## NPM1 (Nucleophosmin), Homo sapiens [P06748] (entries 1 to 279 of 1678)

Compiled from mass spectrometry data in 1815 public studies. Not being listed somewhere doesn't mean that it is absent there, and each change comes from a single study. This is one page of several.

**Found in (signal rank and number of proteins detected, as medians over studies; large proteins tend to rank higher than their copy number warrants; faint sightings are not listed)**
BeWo b30 cells  #3 of 4000 (1 study)
BLM cells  #5 of 7700 (1 study)
293T cells (Homo sapiens with Severe acute respiratory syndrome coronavirus 2)  #5 of 7600 (1 study)
Huh7 xenograft tumor (Homo sapiens with Mus musculus)  #5 of 4400 (1 study)
SeAx cells  #5 of 3500 (1 study)
pericytes (Homo sapiens with Human immunodeficiency virus 1 with Severe acute respiratory syndrome coronavirus 2)  #7 of 6500 (1 study)
Huh7 cells (Homo sapiens with Dengue virus)  #4 of 1800 (1 study)
SK-MEL-239 cells  #7 of 4700 (1 study)
JSQ-3 cells  #6 of 3300 (1 study)
H1975 cells  #6 of 3000 (1 study)
HEK293T cells (Homo sapiens with Severe acute respiratory syndrome coronavirus 2)  #8 of 5200 (1 study)
pericytes (Homo sapiens with Severe acute respiratory syndrome coronavirus 2)  #9 of 6500 (1 study)
CuFi-5 cells  #7 of 3700 (1 study)
HEL cells  #9 of 5500 (1 study)
AMO-1 cells  #8 of 3900 (2 studies)
293T cells  #10 of 5400 (2 studies, 7 to 12)
H1792 cells  #7 of 2900 (1 study)
LNCaP AI cells  #11 of 6700 (1 study)
SK-MEL-147 cells  #12 of 8000 (1 study)
Huh-7 Lunet cells  #7 of 2700 (1 study)
Hep3B2.1-7 cells  #11 of 6600 (1 study)
H1944 cells  #7 of 2700 (1 study)
OMM2.5 cells  #8 of 3400 (1 study)
SK-MEL-2 cells  #12 of 6600 (1 study)
MDA-MB-436 cells  #6 of 1600 (1 study)
Flp-In 293 cells  #13 of 7700 (1 study)
U1 cells (Homo sapiens with Human immunodeficiency virus 1)  #12 of 6400 (1 study)
NLF cells  #9 of 3600 (1 study)
HEK293 Flp-In cells  #14 of 8400 (1 study)
PLB-985 cells  #12 of 5900 (1 study)
A1847 cells  #11 of 4400 (1 study)
neurons  #13 of 5800 (1 study)
SNU-423 cells  #14 of 6600 (1 study)
MDA-MB-435 cells  #8 of 2000 (1 study)
T-ALL cells  #12 of 4800 (2 studies, 10 to 15)
Huh7 cells (Homo sapiens with MERS coronavirus)  #15 of 6900 (1 study)
SW1463 cells  #17 of 8600 (1 study)
double-positive cells  #14 of 5800 (1 study)
Expi293F cells  #11 of 3400 (1 study)
EBC-1 cells  #14 of 5000 (2 studies, 13 to 14)
OVCAR-8 cells  #15 of 6000 (3 studies, 14 to 18)
HSC-6 cells  #11 of 3200 (1 study)
ChiPS4 cells  #12 of 3900 (1 study)
iPSC-derived cardiomyocyte differentiation culture  #13 of 4400 (1 study)
1411H cells  #9 of 2100 (1 study)
astrocytes (Homo sapiens with Human immunodeficiency virus 1 with Severe acute respiratory syndrome coronavirus 2)  #15 of 5600 (1 study)
143B cells  #14 of 4500 (1 study)
NBL-S cells  #13 of 3900 (1 study)
HMy2.C1R cells  #19 of 7700 (1 study)
KG-1 cells  #17 of 6000 (1 study)
H9 embryonic stem cells  #15 of 4600 (1 study)
451Lu cells  #14 of 4000 (1 study)
Huh7 cells (Homo sapiens with SARS coronavirus)  #18 of 6500 (1 study)
MO3.13 cells  #10 of 2000 (3 studies, 6 to 35)
hESC-derived organoids  #19 of 7200 (1 study)
iPSC-derived retinal pigment epithelium  #20 of 7600 (1 study)
NALM-6 cells  #21 of 8100 (1 study)
KG-1a cells  #18 of 6000 (1 study)
SK-N-BE(2)-C cells  #16 of 4700 (1 study)
Huh7 cells (Homo sapiens with Severe acute respiratory syndrome coronavirus 2)  #18 of 5900 (2 studies, 6 to 30)
imBMEP-A cells  #14 of 3500 (1 study)
hematopoietic stem cells  #14 of 3500 (1 study)
astrocytes (Homo sapiens with Severe acute respiratory syndrome coronavirus 2)  #18 of 5600 (1 study)
A2780 cells  #19 of 6100 (4 studies, 5 to 65)
OMM2.3 cells  #14 of 3300 (1 study)
SK-MEL-28 cells  #20 of 7000 (2 studies, 12 to 29)
SCC-25 cells  #14 of 3300 (1 study)
pericytes  #20 of 6500 (1 study)
Calu-3 cells  #22 of 7400 (2 studies, 13 to 30)
K029A cells  #21 of 6600 (1 study)
iPSC-derived neural stem cells (Homo sapiens with Zika virus)  #10 of 1500 (1 study)
KYSE-270 cells  #24 of 8300 (1 study)
A549-ACE2 cells (Homo sapiens with Severe acute respiratory syndrome-related coronavirus)  #20 of 5700 (1 study)
A549-ACE2 cells (Homo sapiens with Severe acute respiratory syndrome coronavirus 2)  #20 of 5700 (3 studies, 20 to 86)
gastric cancer cell lines  #23 of 7500 (1 study)
IMR-32 cells  #15 of 3200 (1 study)
RD cells  #24 of 7700 (2 studies, 14 to 33)
colon cancer cells  #21 of 6100 (1 study)
C3A cells  #16 of 3400 (1 study)
UT-7 cells  #21 of 5900 (1 study)
SQ20B cells  #16 of 3200 (1 study)
MelJuSo cells  #20 of 5000 (2 studies, 13 to 27)
SK-HEP-1 cells  #17 of 3600 (1 study)
iPSC-derived neural stem cells  #11 of 1500 (1 study)
telencephalic organoids  #22 of 5900 (1 study)
SIG-M5 cells  #22 of 5800 (1 study)
HEL92.1.7 cells  #22 of 5800 (1 study)
A375 cells  #22 of 5600 (16 studies, middle half 14 to 30)
LPS141 cells  #24 of 6600 (1 study)
MIA PaCa-2 cells  #21 of 5000 (12 studies, middle half 14 to 37)
BE(2)-C cells  #22 of 5400 (2 studies, 12 to 32)
embryonic stem cells  #26 of 7100 (6 studies, 11 to 300)
MEL202 R625G-DEG cells  #27 of 7900 (1 study)
SD-1 cells  #23 of 5700 (1 study)
A375R cells  #23 of 5600 (1 study)
PSN1 cells  #29 of 8900 (1 study)
RS4;11 cells  #24 of 5800 (1 study)
ME-1 cells  #24 of 5800 (1 study)
mobilized peripheral blood CD34+ cells  #29 of 8300 (1 study)
KM12L4a cells  #24 of 5600 (1 study)
K562 cells  #25 of 5900 (24 studies, middle half 15 to 42)
pancreatic cancer cells  #26 of 6300 (3 studies, 25 to 36)
osteosarcoma cells  #28 of 7100 (1 study)
diffuse intrinsic pontine glioma cells  #17 of 2600 (1 study)
MDA-MB-231-LM2 cells  #25 of 5600 (1 study)
1321N1 cells  #35 of 11000 (1 study)
HGEK-16 gingival keratinocytes  #19 of 3100 (1 study)
KM12SM cells  #28 of 6700 (1 study)
T-REx-293 cells  #29 of 7100 (2 studies, 28 to 30)
A549-ACE2 cells  #26 of 5700 (3 studies, 16 to 88)
metastatic pancreatic ductal adenocarcinoma tumor  #29 of 7000 (1 study)
SK-N-BE(2) cells (Homo sapiens with Human alphaherpesvirus 3)  #26 of 5600 (1 study)
tumor pericytes  #26 of 5600 (1 study)
HEK293T cells (Homo sapiens with Human immunodeficiency virus 2)  #10 of 820 (1 study)
iPSC-derived cardiac cells  #29 of 6800 (1 study)
SK-N-BE(2) cells  #28 of 6600 (2 studies, 21 to 36)
Huh7 cells (Homo sapiens with Zika virus)  #15 of 1800 (1 study)
THP-1 cells (Homo sapiens with Semliki Forest virus)  #25 of 4900 (1 study)
HEK293T cells  #25 of 4900 (49 studies, middle half 12 to 37)
Merkel cell carcinoma xenograft tumor (Homo sapiens with Mus musculus)  #37 of 11000 (1 study)
SW480 cells  #29 of 6500 (9 studies, middle half 15 to 44)
WPMY-1 cells  #20 of 3100 (1 study)
iPSC-derived neural stem cells (Homo sapiens with Dengue virus)  #14 of 1500 (1 study)
H460 cells  #25 of 4800 (2 studies, 2 to 48)
ERα-CALUX cells  #25 of 4700 (1 study)
LS180 cells  #38 of 11000 (1 study)
H1688 cells  #17 of 2200 (1 study)
SKM-1 cells  #29 of 6000 (1 study)
Huh7 cells  #30 of 6500 (14 studies, middle half 18 to 60)
CD4+ CAR-T cells  #27 of 5100 (1 study)
low-grade serous ovarian carcinoma cell lines  #28 of 5500 (1 study)
A431 cells  #30 of 6200 (4 studies, 6 to 48)
limbal epithelial stem cells  #25 of 4100 (1 study)
SW1990 cells  #33 of 7000 (1 study)
Ewing sarcoma cells  #34 of 7300 (1 study)
HMEC-1 cells  #23 of 3300 (1 study)
pluripotent stem cells  #30 of 5600 (1 study)
LM3 cells  #29 of 5300 (1 study)
intracellular in epithelial cells (Pseudomonas aeruginosa with Homo sapiens)  #26 of 4200 (1 study)
NCI-H2030 cells  #30 of 5600 (2 studies, 26 to 34)
Caco-2 cells  #27 of 4500 (7 studies, 1 to 390)
SKOV3-IP1 cells  #32 of 6300 (1 study)
U-937 cells  #30 of 5400 (6 studies, 18 to 35)
H4 cells  #29 of 5100 (1 study)
CD34+ bone marrow cells  #26 of 4100 (1 study)
MCF7 and T47D cells  #35 of 7400 (1 study)
2102Ep cells  #23 of 3200 (1 study)
HepAD38 cells  #27 of 4400 (1 study)
MCF10A cells  #24 of 3400 (11 studies, middle half 18 to 38)
HCT116 cells  #30 of 5100 (34 studies, middle half 20 to 64)
cultured cancer cells  #38 of 8300 (1 study)
OCI-AML5 cells  #32 of 5900 (1 study)
SK-N-SH cells  #24 of 3300 (1 study)
NCI-H1975 cells  #31 of 5500 (2 studies, 7 to 55)
T47D cells  #28 of 4300 (8 studies, middle half 21 to 29)
HT-1080 cells  #30 of 5000 (5 studies, 13 to 380)
WM-266-4 cells  #21 of 2500 (1 study)
Huh7 cells (Homo sapiens with Poliovirus)  #18 of 1800 (1 study)
SUM159PT cells  #32 of 5600 (6 studies, 7 to 120)
HGEK-16 gingival keratinocytes (Homo sapiens with Aggregatibacter aphrophilus with Aggregatibacter actinomycetemcomitans)  #25 of 3300 (1 study)
HEK293 cells  #32 of 5300 (54 studies, middle half 19 to 63)
RKO cells  #32 of 5200 (9 studies, middle half 15 to 43)
GAMG cells  #37 of 7000 (2 studies, 36 to 38)
SEM cells  #40 of 8100 (1 study)
EOL-1 cells  #34 of 5900 (1 study)
RPMI-8226 cells  #31 of 4900 (3 studies, 17 to 42)
Ramos cells  #30 of 4500 (5 studies, 14 to 43)
OCI cells  #24 of 2900 (1 study)
PC-3 and PC-3M cells  #23 of 2600 (1 study)
SW620 cells  #32 of 5000 (6 studies, 10 to 44)
iPSC-derived endothelial cells  #37 of 6700 (1 study)
A431/CCKBR cells  #27 of 3500 (1 study)
JeKo-1 cells  #34 of 5500 (1 study)
amniotic fluid cells  #24 of 2700 (1 study)
22Rv1 cells  #33 of 5100 (9 studies, middle half 21 to 42)
HGEK-16 gingival keratinocytes (Homo sapiens with Aggregatibacter aphrophilus)  #27 of 3300 (1 study)
KCNR cells  #44 of 8700 (1 study)
Ishikawa cells  #34 of 5400 (2 studies, 32 to 37)
OCI-AML2 cells  #37 of 6100 (1 study)
JHOC-5 cells  #40 of 6900 (2 studies, 12 to 67)
VCaP cells  #38 of 6300 (2 studies, 23 to 53)
MFM223 and MDA-MB-231 cells  #40 of 6900 (1 study)
A549 cells (Homo sapiens with Human adenovirus C serotype 5)  #36 of 5600 (1 study)
MDA-MB-468 cells  #36 of 5600 (5 studies, 20 to 70)
trophectoderm-like cells  #45 of 8600 (1 study)
neural stem cell spheroids  #25 of 2600 (1 study)
HGEK-16 gingival keratinocytes (Homo sapiens with Aggregatibacter actinomycetemcomitans)  #28 of 3300 (1 study)
RH36 cells  #32 of 4300 (1 study)
cancer cell lines  #41 of 6900 (2 studies, 39 to 43)
Calu-3 cells (Homo sapiens with Severe acute respiratory syndrome coronavirus 2)  #42 of 7400 (4 studies, 23 to 99)
differentiated SH-SY5Y cells  #18 of 1300 (1 study)
PNT1A cells  #36 of 5300 (1 study)
iPSC-derived skeletal muscle cells  #17 of 1200 (1 study)
giant cell tumor of bone cells  #42 of 7000 (1 study)
C-28/I2 cells  #31 of 3800 (1 study)
LS174T cells  #34 of 4700 (2 studies, 34 to 35)
Mast97 cells  #47 of 8700 (1 study)
SK-N-SH cells (Homo sapiens with West Nile virus)  #29 of 3200 (1 study)
dermal lymphatic endothelial cells  #35 of 4600 (1 study)
PL-21 cells  #39 of 5700 (1 study)
Burkitt lymphoma tumor  #36 of 4900 (1 study)
A549 cells (Homo sapiens with Influenza A virus)  #44 of 7100 (4 studies, 5 to 75)
DLD-1 cells  #32 of 3800 (9 studies, middle half 17 to 35)
N/TERT-1 keratinocytes  #43 of 6900 (1 study)
D283 Med cells  #51 of 9600 (1 study)
SK-BR-3 cells  #39 of 5600 (3 studies, 33 to 57)
OCI-AML3 cells  #38 of 5100 (2 studies, 24 to 51)
LS1034 cells  #47 of 7900 (1 study)
leukemic stem/progenitor cells  #47 of 7800 (1 study)
Caco-2 cells (Homo sapiens with Severe acute respiratory syndrome coronavirus 2)  #38 of 5100 (4 studies, 6 to 62)
gingival epithelial cells  #18 of 1100 (1 study)
prostate cancer cells  #36 of 4500 (4 studies, 12 to 66)
HepG2 cells  #40 of 5700 (22 studies, middle half 22 to 72)
BT12 cells  #26 of 2400 (1 study)
HAP1 cells  #45 of 7000 (12 studies, middle half 18 to 66)
MV4-11 cells  #44 of 6700 (5 studies, 19 to 170)
MCF7 cells  #34 of 4100 (38 studies, middle half 25 to 51)
SUP-T1 cells  #28 of 2700 (2 studies, 25 to 31)
MNT-1 cells  #41 of 5800 (2 studies, 25 to 57)
RCC4 cells  #43 of 6300 (1 study)
MDA-MB-231 cells  #35 of 4100 (40 studies, middle half 21 to 56)
lymphoma cell lines  #52 of 9100 (1 study)
HSMM-C3 cells  #35 of 4100 (1 study)
patient-derived glioblastoma cells  #35 of 4100 (1 study)
NCI-H1650 cells  #32 of 3300 (1 study)
cytotrophoblast progenitor cells  #30 of 2900 (1 study)
MM6 cells  #43 of 5900 (1 study)
differentiated neural progenitor cells  #43 of 5900 (1 study)
LM2 cells  #48 of 7400 (1 study)
OE33 cells  #38 of 4600 (2 studies, 8 to 68)
VL-17A cells  #44 of 6100 (1 study)
induced pluripotent stem cells  #47 of 7000 (20 studies, middle half 20 to 110)
LP-1 cells  #51 of 8100 (1 study)
SK-N-SH cells (Homo sapiens with Japanese encephalitis virus)  #32 of 3200 (1 study)
HL-60 cells  #35 of 3800 (5 studies, 28 to 480)
SF188 cells  #30 of 2800 (1 study)
GP2d cells  #45 of 6200 (1 study)
HMC3 cells  #52 of 8100 (2 studies, 36 to 67)
Caki-1 cells  #27 of 2200 (3 studies, 14 to 32)
umbilical vein endothelial cells  #37 of 4100 (6 studies, 18 to 490)
breast cell lines  #28 of 2300 (1 study)
1BR3-hTERT cells  #50 of 7400 (1 study)
Mono-Mac-6 cells  #45 of 6000 (1 study)
MUTZ-3 cells  #38 of 4200 (1 study)
LNCaP cells  #42 of 5000 (8 studies, middle half 20 to 240)
DAOY cells  #46 of 5900 (2 studies, 5 to 86)
C1R cells  #28 of 2200 (1 study)
NB4 cells  #42 of 4900 (2 studies, 36 to 47)
iPSC-derived myoblasts  #45 of 5700 (1 study)
HT-29 cells  #50 of 7100 (6 studies, 23 to 90)
HEK293T cells (Homo sapiens with Human immunodeficiency virus 1)  #17 of 800 (1 study)
SUIT-2 cells  #29 of 2300 (2 studies, 23 to 35)
SU.86.86 cells  #54 of 7900 (1 study)
SNU-C5 cells (Homo sapiens with Escherichia coli)  #58 of 9100 (1 study)
vertebra  #46 of 5700 (1 study)
H4 neuroglioma cells  #36 of 3500 (1 study)
Kasumi-1 cells  #44 of 5000 (2 studies, 21 to 66)
RMG-1 cells  #31 of 2500 (1 study)
glioblastoma stem cells  #34 of 2900 (2 studies, 28 to 39)
intrahepatic cholangiocarcinoma cell lines  #32 of 2700 (1 study)
Panc 10.05 cells  #46 of 5500 (1 study)
QH cells  #37 of 3500 (1 study)
SET-2 cells  #48 of 5900 (1 study)
HPB-ALL cells  #36 of 3200 (1 study)
PANC-1 cells  #39 of 3800 (10 studies, middle half 32 to 44)
embryoid bodies  #54 of 7200 (1 study)
SH-SY5Y cells  #54 of 7100 (16 studies, middle half 41 to 88)
MAST109 cells  #60 of 8700 (1 study)
blastocyst  #49 of 5800 (1 study)
MOLT-4 cells  #48 of 5600 (2 studies, 34 to 63)
U2OS cells  #46 of 4800 (20 studies, middle half 24 to 78)
BT40 cells  #45 of 4600 (1 study)
LUHMES cells  #46 of 4700 (2 studies, 31 to 60)
mesangial cells  #55 of 6800 (1 study)
Ewing sarcoma xenograft tumors (Homo sapiens with Mus musculus)  #50 of 5600 (1 study)
HCC1937 cells  #43 of 4100 (1 study)
endothelial colony forming cells  #62 of 8300 (1 study)
OKF6/TERT1 cells  #44 of 4100 (1 study)
BJ-5ta cells  #55 of 6400 (1 study)